## GOLGA7 – Golgin subfamily A member 7 in Bos taurus

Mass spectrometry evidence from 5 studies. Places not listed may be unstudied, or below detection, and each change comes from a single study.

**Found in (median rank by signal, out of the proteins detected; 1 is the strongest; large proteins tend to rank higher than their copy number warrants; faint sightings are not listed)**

- milk somatic cells: no. 510 of 1500 (1 study)
- myoblasts: no. 1300 of 4800 (1 study)
- kidney: no. 2900 of 5200 (1 study)
- arcuate nucleus: no. 3000 of 4300 (1 study)

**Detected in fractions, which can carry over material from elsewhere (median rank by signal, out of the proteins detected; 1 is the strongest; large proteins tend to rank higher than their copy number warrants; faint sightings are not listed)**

- rod outer segments, membranes: no. 490 of 2900 (1 study)

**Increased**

- primary bovine myoblast lines derived from skeletal muscle and expanded in culture | conventional differentiation medium vs undifferentiated myoblasts in myoblast medium | 1.4x (n=2)